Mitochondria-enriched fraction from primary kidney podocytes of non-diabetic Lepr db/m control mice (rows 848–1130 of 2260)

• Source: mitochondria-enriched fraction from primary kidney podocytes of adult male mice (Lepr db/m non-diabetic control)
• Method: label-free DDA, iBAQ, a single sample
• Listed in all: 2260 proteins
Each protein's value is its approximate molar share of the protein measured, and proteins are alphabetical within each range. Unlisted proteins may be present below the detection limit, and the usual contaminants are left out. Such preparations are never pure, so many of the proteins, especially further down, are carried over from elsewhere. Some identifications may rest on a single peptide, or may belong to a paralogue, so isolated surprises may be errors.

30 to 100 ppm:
Aadat (Kynurenine/alpha-aminoadipate aminotransferase, mitochondrial): known location: mitochondrion; Abcb7 (Iron-sulfur clusters transporter ABCB7, mitochondrial): known location: mitochondrion; Abhd10 (Palmitoyl-protein thioesterase ABHD10, mitochondrial): known location: mitochondrion; Acad12 (acyl-Coenzyme A dehydrogenase family, member 12); Acsf2 (Medium-chain acyl-CoA ligase ACSF2, mitochondrial): known location: mitochondrion; Actr1b (Beta-centractin): known location: cytoplasm and cytoskeleton; Acy3 (N-acyl-aromatic-L-amino acid amidohydrolase (carboxylate-forming)): known location: apical cell membrane and cytoplasm; Adh5 (Alcohol dehydrogenase class-3): known location: cytoplasm; Amt (Aminomethyltransferase, mitochondrial): known location: mitochondrion; Ank3 (Ankyrin-3): known location: cytoplasm and cytoskeleton; Armc10 (Armadillo repeat-containing protein 10): known location: endoplasmic reticulum and mitochondrion; Asl (Argininosuccinate lyase); Ass1 (Argininosuccinate synthase): known location: cytoplasm and cytosol; Bcs1l (Mitochondrial chaperone BCS1): known location: mitochondrion; C3 (Complement C3): known location: secreted and cell surface; Chchd4 (Mitochondrial intermembrane space import and assembly protein 40): known location: mitochondrion; Cisd3 (CDGSH iron-sulfur domain-containing protein 3, mitochondrial): known location: mitochondrion; Clic4 (Chloride intracellular channel protein 4): known location: cytoplasm and cytoskeleton; Clpb (Mitochondrial disaggregase): known location: mitochondrion; Clpx (ATP-dependent clpX-like chaperone, mitochondrial): known location: mitochondrion; Coasy (Bifunctional coenzyme A synthase): known location: cytoplasm and mitochondrion; Coq3 (Ubiquinone biosynthesis O-methyltransferase, mitochondrial): known location: mitochondrion; Coq6 (Ubiquinone biosynthesis monooxygenase COQ6, mitochondrial): known location: mitochondrion and Golgi; Cox15 (Heme A synthase COX15): known location: mitochondrion.
Cpq (Carboxypeptidase Q): known location: endoplasmic reticulum and Golgi; Dbi (Acyl-CoA-binding protein): known location: endoplasmic reticulum and Golgi; Dhodh (Dihydroorotate dehydrogenase (quinone), mitochondrial): known location: mitochondrion; Dnajc5 (DnaJ homolog subfamily C member 5): known location: cytoplasm and cytosol; Dtymk (Thymidylate kinase); Ecsit (Evolutionarily conserved signaling intermediate in Toll pathway, mitochondrial): known location: cytoplasm and nucleus; Eif5a (Eukaryotic translation initiation factor 5A-1): known location: cytoplasm and nucleus; Epb41 (Protein 4.1): known location: nucleus and cytoplasm; Epb41l5 (Band 4.1-like protein 5): known location: cytoplasm and cell junction; Fau (Ubiquitin-like FUBI-ribosomal protein eS30 fusion protein): known location: nucleus and cytoplasm; Flna (Filamin-A): known location: cytoplasm and cell cortex; Gal3st4 (galactose-3-O-sulfotransferase 4); Gatm (Glycine amidinotransferase, mitochondrial): known location: mitochondrion; Ggt1 (Glutathione hydrolase 1 proenzyme): known location: cell membrane; Gna11 (Guanine nucleotide-binding protein subunit alpha-11): known location: cell membrane and cytoplasm; H2afy (H2A histone family, member Y); Hdhd2 (Haloacid dehalogenase-like hydrolase domain-containing protein 2); Hsd17b12 (Very-long-chain 3-oxoacyl-CoA reductase): known location: endoplasmic reticulum; Htra2 (Serine protease HTRA2, mitochondrial): known location: mitochondrion; Iah1 (Isoamyl acetate-hydrolyzing esterase 1 homolog); Idh1 (Isocitrate dehydrogenase [NADP] cytoplasmic): known location: cytoplasm and cytosol; Iqgap2 (Ras GTPase-activating-like protein IQGAP2); Itga6 (Integrin alpha-6): known location: cell membrane; Lars2 (Probable leucine--tRNA ligase, mitochondrial): known location: mitochondrion.
Lin7c (Protein lin-7 homolog C): known location: cell membrane and basolateral cell membrane; LOC105244208 (40S ribosomal protein S6); Lpp (Lipoma-preferred partner homolog): known location: nucleus and cytoplasm; Lrrc59 (Leucine-rich repeat-containing protein 59): known location: microsome membrane and endoplasmic reticulum; Maob (Amine oxidase [flavin-containing] B): known location: mitochondrion; Mcat (Malonyl-CoA-acyl carrier protein transacylase, mitochondrial): known location: mitochondrion; Mmaa (Methylmalonic aciduria type A homolog, mitochondrial): known location: mitochondrion and cytoplasm; Mmgt1 (ER membrane protein complex subunit 5): known location: endoplasmic reticulum and Golgi; Mrpl1 (Large ribosomal subunit protein uL1m): known location: mitochondrion; Mrpl30 (Large ribosomal subunit protein uL30m): known location: mitochondrion; Mrpl40 (Large ribosomal subunit protein mL40): known location: mitochondrion; Mrpl9 (Large ribosomal subunit protein bL9m): known location: mitochondrion; Mrps11 (Small ribosomal subunit protein uS11m): known location: mitochondrion; Mrps15 (Small ribosomal subunit protein uS15m): known location: mitochondrion; Mrps16 (Small ribosomal subunit protein bS16m): known location: mitochondrion; Mrps2 (Small ribosomal subunit protein uS2m): known location: mitochondrion; Mrps31 (Small ribosomal subunit protein mS31): known location: mitochondrion; Mrps34 (Small ribosomal subunit protein mS34): known location: mitochondrion; Mrps7 (Small ribosomal subunit protein uS7m): known location: mitochondrion; Mrps9 (Small ribosomal subunit protein uS9m): known location: mitochondrion; Mtfp1 (Mitochondrial fission process protein 1): known location: mitochondrion; Myof (Myoferlin): known location: cell membrane and nucleus; Napa (Alpha-soluble NSF attachment protein): known location: cell membrane; Nceh1 (Neutral cholesterol ester hydrolase 1): known location: cell membrane and microsome.
Nit1 (Deaminated glutathione amidase): known location: mitochondrion and cytoplasm; Nme3 (Nucleoside diphosphate kinase 3): known location: mitochondrion and cytoplasm; Nubpl (Iron-sulfur cluster transfer protein NUBPL): known location: mitochondrion; Oxa1l (Mitochondrial inner membrane protein OXA1L): known location: mitochondrion; Pcbd1 (Pterin-4-alpha-carbinolamine dehydratase): known location: cytoplasm and nucleus; Pcbp1 (Poly(rC)-binding protein 1): known location: nucleus and cytoplasm; Pgrmc2 (Membrane-associated progesterone receptor component 2): known location: membrane and nucleus; Phka2 (Phosphorylase b kinase regulatory subunit alpha, liver isoform): known location: cell membrane; Pmpcb (Mitochondrial-processing peptidase subunit beta): known location: mitochondrion; Podxl (Podocalyxin): known location: apical cell membrane and cell projection; Poldip2 (Polymerase delta-interacting protein 2): known location: mitochondrion and nucleus; Pptc7 (Protein phosphatase PTC7 homolog): known location: mitochondrion; Preb (Guanine nucleotide-exchange factor SEC12): known location: endoplasmic reticulum and nucleus; Prxl2a (Peroxiredoxin-like 2A): known location: cytoplasm and secreted; Ptbp1 (Polypyrimidine tract-binding protein 1): known location: nucleus; Qdpr (Dihydropteridine reductase); Rab21 (Ras-related protein Rab-21): known location: endoplasmic reticulum and Golgi; Rdx (Radixin): known location: cell membrane and cytoplasm; Rer1 (Protein RER1): known location: Golgi; Rmnd1 (Required for meiotic nuclear division protein 1 homolog): known location: mitochondrion; Rpl18a (Large ribosomal subunit protein eL20): known location: cytoplasm; Rpl29 (Large ribosomal subunit protein eL29): known location: cytoplasm; Rpl38 (Large ribosomal subunit protein eL38): known location: cytoplasm; Rpl5 (Large ribosomal subunit protein uL18): known location: cytoplasm and nucleus.
Rps6 (Small ribosomal subunit protein eS6): known location: cytoplasm and nucleus; Sars2 (Serine--tRNA ligase, mitochondrial): known location: mitochondrion; Sco1 (Protein SCO1 homolog, mitochondrial): known location: mitochondrion; Sec61b (Protein transport protein Sec61 subunit beta): known location: endoplasmic reticulum; Slc25a15 (Mitochondrial ornithine transporter 1): known location: mitochondrion; Slc25a16 (Solute carrier family 25 member 16): known location: mitochondrion; Slc25a22 (Mitochondrial glutamate carrier 1): known location: mitochondrion; Snx9 (Sorting nexin-9): known location: cytoplasmic vesicle membrane and cell membrane; Ssr3 (Translocon-associated protein subunit gamma): known location: endoplasmic reticulum; Stx7 (Syntaxin-7): known location: early endosome membrane; Surf1 (Surfeit locus protein 1): known location: mitochondrion; Tbrg4 (FAST kinase domain-containing protein 4): known location: mitochondrion; Timm17a (Mitochondrial import inner membrane translocase subunit Tim17-A): known location: mitochondrion; Timm22 (Mitochondrial import inner membrane translocase subunit Tim22): known location: mitochondrion; Timm23 (Mitochondrial import inner membrane translocase subunit Tim23): known location: mitochondrion; Tln2 (Talin-2): known location: cytoplasm and cell junction; Tmed7 (transmembrane emp24 protein transport domain containing 7); Tnfaip3 (Tumor necrosis factor alpha-induced protein 3): known location: cytoplasm and nucleus; Txn2 (Thioredoxin, mitochondrial): known location: mitochondrion; Ubc (Polyubiquitin-C): known location: cytoplasm and nucleus; Uqcrh (Cytochrome b-c1 complex subunit 6, mitochondrial): known location: mitochondrion; Vat1 (Synaptic vesicle membrane protein VAT-1 homolog): known location: cytoplasm and mitochondrion; Ywhah (14-3-3 protein eta): known location: cytoplasm.

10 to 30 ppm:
1700021F05Rik (RIKEN cDNA 1700021F05 gene); Abhd6 (Monoacylglycerol lipase ABHD6): known location: late endosome membrane and lysosome; Acsl6 (Long-chain-fatty-acid--CoA ligase 6): known location: mitochondrion and peroxisome; Actr1a (Alpha-centractin): known location: cytoplasm and cytoskeleton; Agtrap (Type-1 angiotensin II receptor-associated protein): known location: endoplasmic reticulum and Golgi; Anp32a (Acidic leucine-rich nuclear phosphoprotein 32 family member A): known location: nucleus and cytoplasm; Anxa6 (Annexin A6): known location: cytoplasm and melanosome; Ap2b1 (AP-2 complex subunit beta): known location: cell membrane and membrane.
Ap2m1 (AP-2 complex subunit mu): known location: cell membrane and membrane; Apmap (Adipocyte plasma membrane-associated protein): known location: membrane; Arf5 (ADP-ribosylation factor 5): known location: Golgi and cytoplasm; Armc1 (Armadillo repeat-containing protein 1): known location: cytoplasm and mitochondrion; Asph (Aspartyl/asparaginyl beta-hydroxylase): known location: endoplasmic reticulum and sarcoplasmic reticulum membrane; Atl3 (Atlastin-3): known location: endoplasmic reticulum; Atp2b1 (Plasma membrane calcium-transporting ATPase 1): known location: cell membrane and basolateral cell membrane; Atp6v0a4 (V-type proton ATPase 116 kDa subunit a 4): known location: apical cell membrane and basolateral cell membrane.
Atp6v1g3 (V-type proton ATPase subunit G 3); Atpaf1 (ATP synthase mitochondrial F1 complex assembly factor 1): known location: mitochondrion; Atpaf2 (ATP synthase mitochondrial F1 complex assembly factor 2): known location: mitochondrion; Bckdk (Branched-chain alpha-ketoacid dehydrogenase kinase): known location: mitochondrion; Bcl2l13 (Bcl-2-like protein 13): known location: mitochondrion; Calb1 (Calbindin); Cald1 (caldesmon 1); Cap1 (Adenylyl cyclase-associated protein 1): known location: cell membrane.
Ccdc51 (Mitochondrial potassium channel): known location: mitochondrion; Cd63 (CD63 antigen): known location: cell membrane and lysosome; Ces2c (Acylcarnitine hydrolase): known location: microsome and endoplasmic reticulum; Clcnkb (Chloride channel protein ClC-Kb): known location: basolateral cell membrane; Cldn10 (Claudin-10): known location: cell junction and tight junction; Cobll1 (Cordon-bleu protein-like 1); Col4a5 (collagen, type IV, alpha 5); Cox7a1 (Cytochrome c oxidase subunit 7A1, mitochondrial): known location: mitochondrion.
Cpox (Oxygen-dependent coproporphyrinogen-III oxidase, mitochondrial): known location: mitochondrion; Dbnl (Drebrin-like protein): known location: cytoplasm and cytoskeleton; Dctn2 (Dynactin subunit 2): known location: cytoplasm and cytoskeleton; Ddx23 (DEAD (Asp-Glu-Ala-Asp) box polypeptide 23); Dhtkd1 (2-oxoadipate dehydrogenase complex component E1): known location: mitochondrion; Dnajb11 (DnaJ homolog subfamily B member 11): known location: endoplasmic reticulum; Eef1b2 (eukaryotic translation elongation factor 1 beta 2); Eef1g (Elongation factor 1-gamma).
Eif4a1 (Eukaryotic initiation factor 4A-I): known location: cytoplasm and perinuclear region; Emb (Embigin): known location: cell membrane and synapse; Emc7 (Endoplasmic reticulum membrane protein complex subunit 7): known location: endoplasmic reticulum; Erp44 (Endoplasmic reticulum resident protein 44): known location: endoplasmic reticulum; Fabp3 (Fatty acid-binding protein, heart): known location: cytoplasm; Faf2 (FAS-associated factor 2): known location: cytoplasm and lipid droplet; Fbxl7 (F-box/LRR-repeat protein 7): known location: cytoplasm and cytoskeleton; Fhit (Bis(5'-adenosyl)-triphosphatase): known location: cytoplasm and nucleus.
Fkbp8 (Peptidyl-prolyl cis-trans isomerase FKBP8): known location: mitochondrion; Flot2 (Flotillin-2): known location: cell membrane and membrane; Fundc1 (FUN14 domain-containing protein 1): known location: mitochondrion; Galc (Galactocerebrosidase): known location: lysosome; Gcsh (Glycine cleavage system H protein, mitochondrial): known location: mitochondrion; Gfm2 (Ribosome-releasing factor 2, mitochondrial): known location: mitochondrion; Ghitm (Growth hormone-inducible transmembrane protein): known location: mitochondrion; Gls2 (Glutaminase liver isoform, mitochondrial): known location: mitochondrion.
Gm11992 (Uncharacterized protein C7orf57 homolog); Gnai1 (Guanine nucleotide-binding protein G(i) subunit alpha-1): known location: nucleus and cytoplasm; Gsta4 (Glutathione S-transferase A4): known location: cytoplasm; Hccs (Holocytochrome c-type synthase): known location: mitochondrion and membrane; Hdhd5 (Haloacid dehalogenase-like hydrolase domain-containing 5); Hnrnpa0 (Heterogeneous nuclear ribonucleoprotein A0): known location: nucleus; Hnrnpab (Heterogeneous nuclear ribonucleoprotein A/B): known location: nucleus and cytoplasm; Hnrnpk (Heterogeneous nuclear ribonucleoprotein K): known location: cytoplasm and nucleus.
Hsdl1 (Inactive hydroxysteroid dehydrogenase-like protein 1): known location: mitochondrion; Hspg2 (Basement membrane-specific heparan sulfate proteoglycan core protein): known location: secreted and extracellular space; Inmt (Indolethylamine N-methyltransferase): known location: cytoplasm; Itga1 (Integrin alpha-1): known location: membrane; Itgb6 (Integrin beta-6): known location: cell membrane and cell junction; Jup (Junction plakoglobin): known location: cell junction and adherens junction; Kcnj10 (ATP-sensitive inward rectifier potassium channel 10): known location: membrane and basolateral cell membrane; Kcnj16 (Inward rectifier potassium channel 16): known location: membrane and basolateral cell membrane.
Krt18 (Keratin, type I cytoskeletal 18): known location: nucleus and cytoplasm; Lama5 (Laminin subunit alpha-5): known location: secreted and extracellular space; Lamp2 (Lysosome-associated membrane glycoprotein 2): known location: lysosome and endosome membrane; LOC100044627 (60S ribosomal protein L23); LOC100862455 (60S ribosomal protein L23); Lyplal1 (Lysophospholipase-like protein 1): known location: cytoplasm and cytosol; Maip1 (m-AAA protease-interacting protein 1, mitochondrial): known location: mitochondrion; Mal2 (Protein MAL2): known location: cell membrane and apical cell membrane.
Manf (Mesencephalic astrocyte-derived neurotrophic factor): known location: secreted and endoplasmic reticulum; Mapt (Microtubule-associated protein tau): known location: cytoplasm and cytosol; Me2 (NAD-dependent malic enzyme, mitochondrial): known location: mitochondrion; Mmab (Corrinoid adenosyltransferase MMAB): known location: mitochondrion; Mrpl10 (Large ribosomal subunit protein uL10m): known location: mitochondrion; Mrpl13 (Large ribosomal subunit protein uL13m): known location: mitochondrion; Mrpl15 (Large ribosomal subunit protein uL15m): known location: mitochondrion; Mrpl2 (Large ribosomal subunit protein uL2m): known location: mitochondrion.
Mrpl21 (Large ribosomal subunit protein bL21m): known location: mitochondrion; Mrpl22 (Large ribosomal subunit protein uL22m): known location: mitochondrion; Mrpl23 (Large ribosomal subunit protein uL23m): known location: mitochondrion; Mrpl27 (Large ribosomal subunit protein bL27m): known location: mitochondrion; Mrpl3 (Large ribosomal subunit protein uL3m): known location: mitochondrion; Mrpl37 (Large ribosomal subunit protein mL37): known location: mitochondrion; Mrpl39 (Large ribosomal subunit protein mL39): known location: mitochondrion; Mrpl46 (Large ribosomal subunit protein mL46): known location: mitochondrion.
Mrpl55 (Large ribosomal subunit protein mL55): known location: mitochondrion; Mrpl58 (Large ribosomal subunit protein mL62): known location: mitochondrion; Mrps10 (Small ribosomal subunit protein uS10m): known location: mitochondrion; Mrps14 (Small ribosomal subunit protein uS14m): known location: mitochondrion; Mrps27 (Small ribosomal subunit protein mS27): known location: cytoplasm and mitochondrion; Mrps5 (Small ribosomal subunit protein uS5m): known location: mitochondrion; Myh10 (Myosin-10): known location: cell projection and lamellipodium; Myo19 (Unconventional myosin-XIX): known location: mitochondrion and cytoplasm.
Myo1e (Unconventional myosin-Ie): known location: cytoplasm and cell junction; Ncl (Nucleolin): known location: nucleus and nucleolus; Ndufaf1 (Complex I intermediate-associated protein 30, mitochondrial): known location: mitochondrion; Ndufaf7 (Protein arginine methyltransferase NDUFAF7, mitochondrial): known location: mitochondrion; Ociad2 (OCIA domain-containing protein 2): known location: endosome and mitochondrion; Ogdhl (oxoglutarate dehydrogenase-like); Ostc (Oligosaccharyltransferase complex subunit OSTC): known location: endoplasmic reticulum and membrane; Parl (Presenilin-associated rhomboid-like protein, mitochondrial): known location: mitochondrion and nucleus.
Pcyox1 (Prenylcysteine oxidase 1): known location: lysosome; Pgrmc1 (Membrane-associated progesterone receptor component 1): known location: microsome membrane and endoplasmic reticulum; Phka1 (Phosphorylase b kinase regulatory subunit alpha, skeletal muscle isoform): known location: cell membrane; Plp2 (Proteolipid protein 2): known location: membrane; Ppox (Protoporphyrinogen oxidase): known location: mitochondrion; Ppp1cc (Serine/threonine-protein phosphatase PP1-gamma catalytic subunit): known location: cytoplasm and nucleus; Ppp1ccb (predicted pseudogene 5601); Prc1 (Protein regulator of cytokinesis 1): known location: nucleus and cytoplasm.
Prps2 (Ribose-phosphate pyrophosphokinase 2); Ptcd3 (Small ribosomal subunit protein mS39): known location: mitochondrion; Rab3a (Ras-related protein Rab-3A): known location: cytoplasm and cytosol; Rab8b (Ras-related protein Rab-8B): known location: cell membrane and cytoplasmic vesicle; Ralb (Ras-related protein Ral-B): known location: cell membrane and midbody; Ran (GTP-binding nuclear protein Ran): known location: nucleus and cytoplasm; Rhog (Rho-related GTP-binding protein RhoG): known location: cell membrane; Rmdn3 (Regulator of microtubule dynamics protein 3): known location: mitochondrion and cytoplasm.
Rpl13a (Large ribosomal subunit protein uL13): known location: cytoplasm; Rpl23 (Large ribosomal subunit protein uL14): known location: cytoplasm; Rpl35a (Large ribosomal subunit protein eL33): known location: cytoplasm; Rps15 (Small ribosomal subunit protein uS19): known location: cytoplasm; Rtn1 (Reticulon-1): known location: endoplasmic reticulum and Golgi; Sec22b (Vesicle-trafficking protein SEC22b): known location: endoplasmic reticulum and Golgi; Slc16a7 (Monocarboxylate transporter 2): known location: cell membrane and cytoplasm; Slc25a46 (Mitochondrial outer membrane protein SLC25A46): known location: mitochondrion.
Slc25a51 (Mitochondrial nicotinamide adenine dinucleotide transporter SLC25A51): known location: mitochondrion; Slc3a2 (Amino acid transporter heavy chain SLC3A2): known location: apical cell membrane and cell membrane; Slc43a2 (Large neutral amino acids transporter small subunit 4): known location: cell membrane and basolateral cell membrane; Slc5a3 (Sodium/myo-inositol cotransporter): known location: apical cell membrane and basolateral cell membrane; Smim26 (predicted gene 561); Spcs3 (Signal peptidase complex subunit 3): known location: endoplasmic reticulum; Spg7 (Mitochondrial inner membrane m-AAA protease component paraplegin): known location: mitochondrion; Ssr1 (Translocon-associated protein subunit alpha): known location: endoplasmic reticulum.
Sugct (Succinyl-CoA:glutarate CoA-transferase): known location: mitochondrion; Supv3l1 (ATP-dependent RNA helicase SUPV3L1, mitochondrial): known location: nucleus and mitochondrion; Taldo1 (Transaldolase): known location: nucleus and cytoplasm; Tecr (Very-long-chain enoyl-CoA reductase): known location: endoplasmic reticulum; Timm13 (Mitochondrial import inner membrane translocase subunit Tim13): known location: mitochondrion; Timm29 (Mitochondrial import inner membrane translocase subunit Tim29): known location: mitochondrion; Tmed4 (Transmembrane emp24 domain-containing protein 4): known location: endoplasmic reticulum; Tmem143 (Transmembrane protein 143): known location: membrane.
Tmem150c (Transmembrane protein 150C): known location: cell membrane and lysosome; Tmem72 (Transmembrane protein 72): known location: membrane; Tmod3 (Tropomodulin-3): known location: cytoplasm and cytoskeleton; Tmx2 (Thioredoxin-related transmembrane protein 2): known location: endoplasmic reticulum and mitochondrion; Tpm1 (Tropomyosin alpha-1 chain): known location: cytoplasm and cytoskeleton; Tpt1 (Translationally-controlled tumor protein): known location: cytoplasm; Ugt3a2 (UDP-glucuronosyltransferase 3A2): known location: membrane; Uqcc2 (Ubiquinol-cytochrome c reductase complex assembly factor 2): known location: mitochondrion.
Vil1 (Villin-1): known location: cytoplasm and cytoskeleton; Vps35 (Vacuolar protein sorting-associated protein 35): known location: cytoplasm and membrane; Wars2 (Tryptophan--tRNA ligase, mitochondrial): known location: mitochondrion; Zmpste24 (CAAX prenyl protease 1 homolog): known location: endoplasmic reticulum and nucleus.